Mycobacterium tuberculosis ctpF Probable cation-transporting ATPase F

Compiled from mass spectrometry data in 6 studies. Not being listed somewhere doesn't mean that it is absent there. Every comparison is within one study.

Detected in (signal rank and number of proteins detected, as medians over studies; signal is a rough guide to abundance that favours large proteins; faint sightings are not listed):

- cultured cells | rank 1200 of 2100 (5 studies, 760 to 1800)

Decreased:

- corramycin (0.125x MIC, 5 d) vs DMSO, in Mycobacterium tuberculosis H37Ra cells grown in 7H9 medium with OADC: 1.7-fold (n=4)
- acid stress pH 4.5 vs pH 6.5, in cell lysate of Mycobacterium tuberculosis clinical isolate S169 cultures: 35-fold (n=3)